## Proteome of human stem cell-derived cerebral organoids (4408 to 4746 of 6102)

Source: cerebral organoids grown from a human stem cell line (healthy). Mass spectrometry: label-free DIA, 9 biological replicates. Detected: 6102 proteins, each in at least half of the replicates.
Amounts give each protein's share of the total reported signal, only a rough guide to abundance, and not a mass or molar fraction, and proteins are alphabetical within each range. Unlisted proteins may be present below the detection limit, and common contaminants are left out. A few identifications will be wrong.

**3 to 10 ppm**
  ABCF3 (ATP-binding cassette sub-family F member 3) [Q9NUQ8]
  ABHD11 (sn-1-specific diacylglycerol lipase ABHD11) [Q8NFV4]
  ACHE (Acetylcholinesterase) [P22303]
  ADAM9 (Disintegrin and metalloproteinase domain-containing protein 9) [Q13443]
  ADAMTSL4 (ADAMTS-like protein 4) [Q6UY14]
  ADGRG2 (Adhesion G-protein coupled receptor G2) [Q8IZP9]
  ADGRV1 (Adhesion G-protein coupled receptor V1) [Q8WXG9]
  AGFG2/AGFG1 (Arf-GAP domain and FG repeat-containing protein 2) [O95081]
  AKT3 (RAC-gamma serine/threonine-protein kinase) [Q9Y243]
  AMOTL1 (Angiomotin-like protein 1) [Q8IY63]
  ANKS1A (Ankyrin repeat and SAM domain-containing protein 1A) [Q92625]
  AP1S1 (AP-1 complex subunit sigma-1A) [P61966]
  AP3B1 (AP-3 complex subunit beta-1) [O00203]
  AP3M2 (AP-3 complex subunit mu-2) [P53677]
  ARF6 (ADP-ribosylation factor 6) [P62330]
  ARHGAP23 (Rho GTPase-activating protein 23) [Q9P227]
  ARHGEF17 (Rho guanine nucleotide exchange factor 17) [Q96PE2]
  ARMCX3 (Armadillo repeat-containing X-linked protein 3) [Q9UH62]
  ARRB2 (Beta-arrestin-2) [P32121]
  ATP5MJ (ATP synthase F(0) complex subunit j, mitochondrial) [P56378]
  ATP6V1F (V-type proton ATPase subunit F) [Q16864]
  ATXN1L (Ataxin-1-like) [P0C7T5]
  BABAM2 (BRISC and BRCA1-A complex member 2) [Q9NXR7]
  BCAR1 (Breast cancer anti-estrogen resistance protein 1) [P56945]
  BCL9 (B-cell CLL/lymphoma 9 protein) [O00512]
  BECN1 (Beclin-1) [Q14457]
  BICD1 (Protein bicaudal D homolog 1) [Q96G01]
  BLOC1S5 (Biogenesis of lysosome-related organelles complex 1 subunit 5) [Q8TDH9]
  BMP1 (Bone morphogenetic protein 1) [P13497]
  BMS1 (Ribosome biogenesis protein BMS1 homolog) [Q14692]
  BOC (Brother of CDO) [Q9BWV1]
  BRD1 (Bromodomain-containing protein 1) [O95696]
  BRSK1 (Serine/threonine-protein kinase BRSK1) [Q8TDC3]
  C5orf22 (UPF0489 protein C5orf22) [Q49AR2]
  CAB39L (Calcium-binding protein 39-like) [Q9H9S4]
  CAMK2A (Calcium/calmodulin-dependent protein kinase type II subunit alpha) [Q9UQM7]
  CAMK2G (Calcium/calmodulin-dependent protein kinase type II subunit gamma) [Q13555]
  CAND2/CAND1 (Cullin-associated NEDD8-dissociated protein 2) [O75155]
  CASC3 (Protein CASC3) [O15234]
  CBLL1 (E3 ubiquitin-protein ligase Hakai) [Q75N03]
  CC2D1B (Coiled-coil and C2 domain-containing protein 1B) [Q5T0F9]
  CCDC18 (Coiled-coil domain-containing protein 18) [Q5T9S5]
  CCDC186 (Coiled-coil domain-containing protein 186) [Q7Z3E2]
  CCDC25 (Coiled-coil domain-containing protein 25) [Q86WR0]
  CCDC3 (Coiled-coil domain-containing protein 3) [Q9BQI4]
  CCDC47 (PAT complex subunit CCDC47) [Q96A33]
  CCNY (Cyclin-Y) [Q8ND76]
  CDC42EP1 (Cdc42 effector protein 1) [Q00587]
  CDKN2AIP (CDKN2A-interacting protein) [Q9NXV6]
  CEND1 (Cell cycle exit and neuronal differentiation protein 1) [Q8N111]
  CEP290 (Centrosomal protein of 290 kDa) [O15078]
  CFAP298 (Cilia- and flagella-associated protein 298) [P57076]
  CHURC1 (Protein Churchill) [Q8WUH1]
  CIT (Citron Rho-interacting kinase) [O14578]
  CNOT9 (CCR4-NOT transcription complex subunit 9) [Q92600]
  COBL (Protein cordon-bleu) [O75128]
  COIL (Coilin) [P38432]
  COQ8A (Atypical kinase COQ8A, mitochondrial) [Q8NI60]
  CPZ (Carboxypeptidase Z) [Q66K79]
  CRLF3 (Cytokine receptor-like factor 3) [Q8IUI8]
  CRNKL1 (Crooked neck-like protein 1) [Q9BZJ0]
  CRTC2 (CREB-regulated transcription coactivator 2) [Q53ET0]
  CSRNP3 (Cysteine/serine-rich nuclear protein 3) [Q8WYN3]
  CTDP1 (RNA polymerase II subunit A C-terminal domain phosphatase) [Q9Y5B0]
  CXXC1 (CXXC-type zinc finger protein 1) [Q9P0U4]
  CYRIA (CYFIP-related Rac1 interactor A) [Q9H0Q0]
  CYTH2 (Cytohesin-2) [Q99418]
  DCP1A (mRNA-decapping enzyme 1A) [Q9NPI6]
  DDO (D-aspartate oxidase) [Q99489]
  DDX18 (ATP-dependent RNA helicase DDX18) [Q9NVP1]
  DDX27 (Probable ATP-dependent RNA helicase DDX27) [Q96GQ7]
  DHCR7 (7-dehydrocholesterol reductase) [Q9UBM7]
  DIRAS2 (GTP-binding protein Di-Ras2) [Q96HU8]
  DNAJC5 (DnaJ homolog subfamily C member 5) [Q9H3Z4]
  DNLZ (DNL-type zinc finger protein) [Q5SXM8]
  DNMBP (Dynamin-binding protein) [Q6XZF7]
  DNTTIP2 (Deoxynucleotidyltransferase terminal-interacting protein 2) [Q5QJE6]
  DOCK1 (Dedicator of cytokinesis protein 1) [Q14185]
  DPF3 (Zinc finger protein DPF3) [Q92784]
  DTNBP1 (Dysbindin) [Q96EV8]
  DUSP12 (Dual specificity protein phosphatase 12) [Q9UNI6]
  EBF3/EBF1 (Transcription factor COE3) [Q9H4W6]
  ECPAS (Proteasome adapter and scaffold protein ECM29) [Q5VYK3]
  EFCAB7 (EF-hand calcium-binding domain-containing protein 7) [A8K855]
  EIF1 (Eukaryotic translation initiation factor 1) [P41567]
  EIF4EBP1 (Eukaryotic translation initiation factor 4E-binding protein 1) [Q13541]
  EMC2 (ER membrane protein complex subunit 2) [Q15006]
  EMSY (BRCA2-interacting transcriptional repressor EMSY) [Q7Z589]
  EPHB1 (Ephrin type-B receptor 1) [P54762]
  ESYT1 (Extended synaptotagmin-1) [Q9BSJ8]
  FAM3C (Protein FAM3C) [Q92520]
  FBP2 (Fructose-1,6-bisphosphatase isozyme 2) [O00757]
  FCF1 (rRNA-processing protein FCF1 homolog) [Q9Y324]
  FCHSD2 (F-BAR and double SH3 domains protein 2) [O94868]
  FDX1 (Adrenodoxin, mitochondrial) [P10109]
  FER (Tyrosine-protein kinase Fer) [P16591]
  FERMT2 (Fermitin family homolog 2) [Q96AC1]
  FGF12/FGF14 (Fibroblast growth factor 12) [P61328]
  FHIT (Bis(5'-adenosyl)-triphosphatase) [P49789]
  FHL3 (Four and a half LIM domains protein 3) [Q13643]
  FIBP (Acidic fibroblast growth factor intracellular-binding protein) [O43427]
  FIZ1 (Flt3-interacting zinc finger protein 1) [Q96SL8]
  FKBP14 (Peptidyl-prolyl cis-trans isomerase FKBP14) [Q9NWM8]
  FTSJ3 (pre-rRNA 2'-O-ribose RNA methyltransferase FTSJ3) [Q8IY81]
  GAB2 (GRB2-associated-binding protein 2) [Q9UQC2]
  GAN (Gigaxonin) [Q9H2C0]
  GATAD2A (Transcriptional repressor p66-alpha) [Q86YP4]
  GBA2 (Non-lysosomal glucosylceramidase) [Q9HCG7]
  GFPT2 (Glutamine--fructose-6-phosphate aminotransferase [isomerizing] 2) [O94808]
  GFRA1 (GDNF family receptor alpha-1) [P56159]
  GKAP1 (G kinase-anchoring protein 1) [Q5VSY0]
  GLUD2 (Glutamate dehydrogenase 2, mitochondrial) [P49448]
  GNB5 (Guanine nucleotide-binding protein subunit beta-5) [O14775]
  GNL3 (Guanine nucleotide-binding protein-like 3) [Q9BVP2]
  GPD2 (Glycerol-3-phosphate dehydrogenase, mitochondrial) [P43304]
  GSTM4 (Glutathione S-transferase Mu 4) [Q03013]
  HDDC3 (Guanosine-3',5'-bis(diphosphate) 3'-pyrophosphohydrolase MESH1) [Q8N4P3]
  HDHD3 (Haloacid dehalogenase-like hydrolase domain-containing protein 3) [Q9BSH5]
  HIP1 (Huntingtin-interacting protein 1) [O00291]
  IFT81 (Intraflagellar transport protein 81 homolog) [Q8WYA0]
  IL34 (Interleukin-34) [Q6ZMJ4]
  ING1 (Inhibitor of growth protein 1) [Q9UK53]
  IRS2 (Insulin receptor substrate 2) [Q9Y4H2]
  ITGA2 (Integrin alpha-2) [P17301]
  ITGA5 (Integrin alpha-5) [P08648]
  ITGA7 (Integrin alpha-7) [Q13683]
  KANK1 (KN motif and ankyrin repeat domain-containing protein 1) [Q14678]
  KATNAL1 (Katanin p60 ATPase-containing subunit A-like 1) [Q9BW62]
  KCMF1 (E3 ubiquitin-protein ligase KCMF1) [Q9P0J7]
  KIFBP (KIF-binding protein) [Q96EK5]
  KMT2D (Histone-lysine N-methyltransferase 2D) [O14686]
  KNOP1 (Lysine-rich nucleolar protein 1) [Q1ED39]
  KPNA6 (Importin subunit alpha-7) [O60684]
  L2HGDH (L-2-hydroxyglutarate dehydrogenase, mitochondrial) [Q9H9P8]
  LARP4 (La-related protein 4) [Q71RC2]
  LCMT2 (tRNA wybutosine-synthesizing protein 4) [O60294]
  LEMD2 (LEM domain-containing protein 2) [Q8NC56]
  LGMN (Legumain) [Q99538]
  LMOD2 (Leiomodin-2) [Q6P5Q4]
  LPIN2 (Phosphatidate phosphatase LPIN2) [Q92539]
  LRIG1 (Leucine-rich repeats and immunoglobulin-like domains protein 1) [Q96JA1]
  LRP1B (Low-density lipoprotein receptor-related protein 1B) [Q9NZR2]
  LRP4 (Low-density lipoprotein receptor-related protein 4) [O75096]
  LSR (Lipolysis-stimulated lipoprotein receptor) [Q86X29]
  LTV1 (Protein LTV1 homolog) [Q96GA3]
  LXN (Latexin) [Q9BS40]
  LZTS3 (Leucine zipper putative tumor suppressor 3) [O60299]
  MAML1 (Mastermind-like protein 1) [Q92585]
  MAP3K7 (Mitogen-activated protein kinase kinase kinase 7) [O43318]
  MAP7D2 (MAP7 domain-containing protein 2) [Q96T17]
  MAP7D3 (MAP7 domain-containing protein 3) [Q8IWC1]
  MAPK12 (Mitogen-activated protein kinase 12) [P53778]
  MAPK9 (Mitogen-activated protein kinase 9) [P45984]
  MCM7 (DNA replication licensing factor MCM7) [P33993]
  MED16 (Mediator of RNA polymerase II transcription subunit 16) [Q9Y2X0]
  MED26 (Mediator of RNA polymerase II transcription subunit 26) [O95402]
  MED8 (Mediator of RNA polymerase II transcription subunit 8) [Q96G25]
  METAP2 (Methionine aminopeptidase 2) [P50579]
  MIB1 (E3 ubiquitin-protein ligase MIB1) [Q86YT6]
  MIDEAS (Mitotic deacetylase-associated SANT domain protein) [Q6PJG2]
  MMRN1 (Multimerin-1) [Q13201]
  MRPL14 (Large ribosomal subunit protein uL14m) [Q6P1L8]
  MRPL30 (Large ribosomal subunit protein uL30m) [Q8TCC3]
  MRPL32 (Large ribosomal subunit protein bL32m) [Q9BYC8]
  MRPL40 (Large ribosomal subunit protein mL40) [Q9NQ50]
  MRPS2 (Small ribosomal subunit protein uS2m) [Q9Y399]
  MRPS35 (Small ribosomal subunit protein mS35) [P82673]
  MRPS5 (Small ribosomal subunit protein uS5m) [P82675]
  MTHFD2 (Bifunctional methylenetetrahydrofolate dehydrogenase/cyclohydrolase, mitochondrial) [P13995]
  MTMR6 (Phosphatidylinositol-3,5-bisphosphate 3-phosphatase MTMR6) [Q9Y217]
  MTMR7 (Phosphatidylinositol-3-phosphate phosphatase MTMR7) [Q9Y216]
  MUC5B (Mucin-5B) [Q9HC84]
  MYOF (Myoferlin) [Q9NZM1]
  NAA30 (N-alpha-acetyltransferase 30) [Q147X3]
  NCOA7 (Nuclear receptor coactivator 7) [Q8NI08]
  NDOR1 (NADPH-dependent diflavin oxidoreductase 1) [Q9UHB4]
  NDUFAF2 (NADH dehydrogenase [ubiquinone] 1 alpha subcomplex assembly factor 2) [Q8N183]
  NFKBIB (NF-kappa-B inhibitor beta) [Q15653]
  NIFK (MKI67 FHA domain-interacting nucleolar phosphoprotein) [Q9BYG3]
  NIP7 (60S ribosome subunit biogenesis protein NIP7 homolog) [Q9Y221]
  NOG (Noggin) [Q13253]
  NOP10 (H/ACA ribonucleoprotein complex subunit 3) [Q9NPE3]
  NPC1 (NPC intracellular cholesterol transporter 1) [O15118]
  NPNT (Nephronectin) [Q6UXI9]
  NPTXR (Neuronal pentraxin receptor) [O95502]
  NSMCE1 (Non-structural maintenance of chromosomes element 1 homolog) [Q8WV22]
  NT5C3B (7-methylguanosine phosphate-specific 5'-nucleotidase) [Q969T7]
  NUP107 (Nuclear pore complex protein Nup107) [P57740]
  NUP133 (Nuclear pore complex protein Nup133) [Q8WUM0]
  NUP35 (Nucleoporin NUP35) [Q8NFH5]
  OSBPL3 (Oxysterol-binding protein-related protein 3) [Q9H4L5]
  OTUD4 (OTU domain-containing protein 4) [Q01804]
  PARP2 (Poly [ADP-ribose] polymerase 2) [Q9UGN5]
  PCDH10 (Protocadherin-10) [Q9P2E7]
  PCLO (Protein piccolo) [Q9Y6V0]
  PDGFRB (Platelet-derived growth factor receptor beta) [P09619]
  PDP1 ([Pyruvate dehydrogenase [acetyl-transferring]]-phosphatase 1, mitochondrial) [Q9P0J1]
  PDZD11 (PDZ domain-containing protein 11) [Q5EBL8]
  PHEX (Phosphate-regulating neutral endopeptidase PHEX) [P78562]
  PHF21A (PHD finger protein 21A) [Q96BD5]
  PHKA1 (Phosphorylase b kinase regulatory subunit alpha, skeletal muscle isoform) [P46020]
  PHLDA1 (Pleckstrin homology-like domain family A member 1) [Q8WV24]
  PHYHD1 (Phytanoyl-CoA dioxygenase domain-containing protein 1) [Q5SRE7]
  PITPNM1 (Membrane-associated phosphatidylinositol transfer protein 1) [O00562]
  PLAUR (Urokinase plasminogen activator surface receptor) [Q03405]
  PLBD1 (Phospholipase B-like 1) [Q6P4A8]
  PNMA8B (Paraneoplastic antigen-like protein 8B) [Q9ULN7]
  POLR1G (DNA-directed RNA polymerase I subunit RPA34) [O15446]
  POP4 (Ribonuclease P protein subunit p29) [O95707]
  PPAN (Suppressor of SWI4 1 homolog) [Q9NQ55]
  PPFIA1 (Liprin-alpha-1) [Q13136]
  PPP1R3E (Protein phosphatase 1 regulatory subunit 3E) [Q9H7J1]
  PPP1R3G (Protein phosphatase 1 regulatory subunit 3G) [B7ZBB8]
  PRXL2A (Peroxiredoxin-like 2A) [Q9BRX8]
  PVR (Poliovirus receptor) [P15151]
  PYGO2 (Pygopus homolog 2) [Q9BRQ0]
  PYROXD2 (Pyridine nucleotide-disulfide oxidoreductase domain-containing protein 2) [Q8N2H3]
  RAB22A (Ras-related protein Rab-22A) [Q9UL26]
  RAB2B (Ras-related protein Rab-2B) [Q8WUD1]
  RAB3IP (Rab-3A-interacting protein) [Q96QF0]
  RABGEF1 (Rab5 GDP/GTP exchange factor) [Q9UJ41]
  RABL2A/RABL2B (Rab-like protein 2A) [Q9UBK7]
  RANBP10 (Ran-binding protein 10) [Q6VN20]
  RASA1 (Ras GTPase-activating protein 1) [P20936]
  RCAN3 (Calcipressin-3) [Q9UKA8]
  RDH13 (Retinol dehydrogenase 13) [Q8NBN7]
  RGS12 (Regulator of G-protein signaling 12) [O14924]
  RIMS1 (Regulating synaptic membrane exocytosis protein 1) [Q86UR5]
  RNLS (Renalase) [Q5VYX0]
  ROGDI (Protein rogdi homolog) [Q9GZN7]
  RPP14 (Ribonuclease P protein subunit p14) [O95059]
  RPP25L (Ribonuclease P protein subunit p25-like protein) [Q8N5L8]
  RPP40 (Ribonuclease P protein subunit p40) [O75818]
  RSPO1 (R-spondin-1) [Q2MKA7]
  SAMD14 (Sterile alpha motif domain-containing protein 14) [Q8IZD0]
  SCAF4 (SR-related and CTD-associated factor 4) [O95104]
  SCAF8 (SR-related and CTD-associated factor 8) [Q9UPN6]
  SCAMP3 (Secretory carrier-associated membrane protein 3) [O14828]
  SCIN (Scinderin) [Q9Y6U3]
  SCYL1 (N-terminal kinase-like protein) [Q96KG9]
  SDC2 (Syndecan-2) [P34741]
  SDC4 (Syndecan-4) [P31431]
  SEC23B (Protein transport protein Sec23B) [Q15437]
  SEC62 (Translocation protein SEC62) [Q99442]
  SEC63 (Translocation protein SEC63 homolog) [Q9UGP8]
  SEMA4G (Semaphorin-4G) [Q9NTN9]
  SEMA6A (Semaphorin-6A) [Q9H2E6]
  SEMA7A (Semaphorin-7A) [O75326]
  SETD3 (Actin-histidine N-methyltransferase) [Q86TU7]
  SH3BP1 (SH3 domain-binding protein 1) [Q9Y3L3]
  SH3RF3 (E3 ubiquitin-protein ligase SH3RF3) [Q8TEJ3]
  SIRT1 (NAD-dependent protein deacetylase sirtuin-1) [Q96EB6]
  SLC1A2 (Excitatory amino acid transporter 2) [P43004]
  SLC1A4 (Neutral amino acid transporter A) [P43007]
  SLC22A17 (Solute carrier family 22 member 17) [Q8WUG5]
  SLC39A12 (Zinc transporter ZIP12) [Q504Y0]
  SLC44A1 (Choline transporter-like protein 1) [Q8WWI5]
  SMAD5 (Mothers against decapentaplegic homolog 5) [Q99717]
  SMPDL3A (Cyclic GMP-AMP phosphodiesterase SMPDL3A) [Q92484]
  SNF8 (Vacuolar-sorting protein SNF8) [Q96H20]
  SORT1 (Sortilin) [Q99523]
  SOWAHC (Ankyrin repeat domain-containing protein SOWAHC) [Q53LP3]
  SOX2 (Transcription factor SOX-2) [P48431]
  SOX5 (Transcription factor SOX-5) [P35711]
  SPAG5 (Sperm-associated antigen 5) [Q96R06]
  SPEG (Striated muscle preferentially expressed protein kinase) [Q15772]
  SPTY2D1 (Protein SPT2 homolog) [Q68D10]
  SQOR (Sulfide:quinone oxidoreductase, mitochondrial) [Q9Y6N5]
  SRPX (Sushi repeat-containing protein SRPX) [P78539]
  SSBP4 (Single-stranded DNA-binding protein 4) [Q9BWG4]
  STON2 (Stonin-2) [Q8WXE9]
  STRIP1 (Striatin-interacting protein 1) [Q5VSL9]
  SURF6 (Surfeit locus protein 6) [O75683]
  SYN3 (Synapsin-3) [O14994]
  SYNPO (Synaptopodin) [Q8N3V7]
  SYT11 (Synaptotagmin-11) [Q9BT88]
  TAB2 (TGF-beta-activated kinase 1 and MAP3K7-binding protein 2) [Q9NYJ8]
  TAMM41 (Phosphatidate cytidylyltransferase, mitochondrial) [Q96BW9]
  TAOK2 (Serine/threonine-protein kinase TAO2) [Q9UL54]
  TASOR (Protein TASOR) [Q9UK61]
  TBC1D13 (TBC1 domain family member 13) [Q9NVG8]
  TBC1D15 (TBC1 domain family member 15) [Q8TC07]
  TCEAL1 (Transcription elongation factor A protein-like 1) [Q15170]
  TEAD1/TEAD3 (Transcriptional enhancer factor TEF-1) [P28347]
  TFPI (Tissue factor pathway inhibitor) [P10646]
  TGFBRAP1 (Transforming growth factor-beta receptor-associated protein 1) [Q8WUH2]
  THBS3 (Thrombospondin-3) [P49746]
  THG1L (Probable tRNA(His) guanylyltransferase) [Q9NWX6]
  THOC2 (THO complex subunit 2) [Q8NI27]
  THOC7 (THO complex subunit 7) [Q6I9Y2]
  THSD4 (Thrombospondin type-1 domain-containing protein 4) [Q6ZMP0]
  TLE5 (TLE family member 5) [Q08117]
  TM9SF2 (Transmembrane 9 superfamily member 2) [Q99805]
  TMED7 (Transmembrane emp24 domain-containing protein 7) [Q9Y3B3]
  TMED9 (Transmembrane emp24 domain-containing protein 9) [Q9BVK6]
  TMEM30A (Cell cycle control protein 50A) [Q9NV96]
  TMEM33 (Transmembrane protein 33) [P57088]
  TNIP1 (TNFAIP3-interacting protein 1) [Q15025]
  TNN (Tenascin-N) [Q9UQP3]
  TOR1AIP2 (Torsin-1A-interacting protein 2) [Q8NFQ8]
  TRAF3IP1 (TRAF3-interacting protein 1) [Q8TDR0]
  TRAPPC11 (Trafficking protein particle complex subunit 11) [Q7Z392]
  TRBV28 (T cell receptor beta variable 28) [A0A5B6]
  TRIM27 (Zinc finger protein RFP) [P14373]
  TRIM56 (E3 ubiquitin-protein ligase TRIM56) [Q9BRZ2]
  TRMT10C (tRNA methyltransferase 10 homolog C) [Q7L0Y3]
  TRPS1 (Zinc finger transcription factor Trps1) [Q9UHF7]
  TSPAN18 (Tetraspanin-18) [Q96SJ8]
  TTC9B (Tetratricopeptide repeat protein 9B) [Q8N6N2]
  TXNDC9 (Thioredoxin domain-containing protein 9) [O14530]
  UBA5 (Ubiquitin-like modifier-activating enzyme 5) [Q9GZZ9]
  UBAC1 (Ubiquitin-associated domain-containing protein 1) [Q9BSL1]
  UBE2F (NEDD8-conjugating enzyme UBE2F) [Q969M7]
  UMPS (Uridine 5'-monophosphate synthase) [P11172]
  USF1 (Upstream stimulatory factor 1) [P22415]
  USF2 (Upstream stimulatory factor 2) [Q15853]
  USP4 (Ubiquitin carboxyl-terminal hydrolase 4) [Q13107]
  USP9Y/USP9X (Ubiquitin carboxyl-terminal hydrolase 9Y) [O00507]
  UTP14A (U3 small nucleolar RNA-associated protein 14 homolog A) [Q9BVJ6]
  UTP14C/UTP14A (U3 small nucleolar RNA-associated protein 14 homolog C) [Q5TAP6]
  UTP3 (Something about silencing protein 10) [Q9NQZ2]
  UVRAG (UV radiation resistance-associated gene protein) [Q9P2Y5]
  VANGL2 (Vang-like protein 2) [Q9ULK5]
  VARS2 (Valine--tRNA ligase, mitochondrial) [Q5ST30]
  VPS33A (Vacuolar protein sorting-associated protein 33A) [Q96AX1]
  WAC (WW domain-containing adapter protein with coiled-coil) [Q9BTA9]
  WASHC2C (WASH complex subunit 2C) [Q9Y4E1]
  WDHD1 (WD repeat and HMG-box DNA-binding protein 1) [O75717]
  XPO1 (Exportin-1) [O14980]
  XPOT (Exportin-T) [O43592]
  YKT6 (Synaptobrevin homolog YKT6) [O15498]
  ZEB2 (Zinc finger E-box-binding homeobox 2) [O60315]
  ZFAND6 (AN1-type zinc finger protein 6) [Q6FIF0]
  ZHX1 (Zinc fingers and homeoboxes protein 1) [Q9UKY1]
  ZMIZ1 (Zinc finger MIZ domain-containing protein 1) [Q9ULJ6]
  ZNF219 (Zinc finger protein 219) [Q9P2Y4]
  ZNF22 (Zinc finger protein 22) [P17026]
  ZNF280C (Zinc finger protein 280C) [Q8ND82]
  ZNF318 (Zinc finger protein 318) [Q5VUA4]